**tmk, Thymidylate kinase, Bordetella pertussis**

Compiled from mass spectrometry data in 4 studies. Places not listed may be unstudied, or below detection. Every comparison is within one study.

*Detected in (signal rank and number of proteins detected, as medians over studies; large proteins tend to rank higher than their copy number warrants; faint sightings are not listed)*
• cultured cells [no. 490 of 1500 (4 studies, 440 to 580)]

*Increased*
• iron-depleted vs iron-replete medium, wild type, in Bordetella pertussis Tohama I cultured in Steiner-Scholte medium: 2.2x (n=4)
• iron-depleted vs iron-replete medium, hfq mutant, in Bordetella pertussis Tohama I cultured in Steiner-Scholte medium: 1.6x (n=4)

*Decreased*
• hfq deletion vs wild type, both in iron-depleted medium, in Bordetella pertussis Tohama I cultured in Steiner-Scholte medium: 2x (n=4)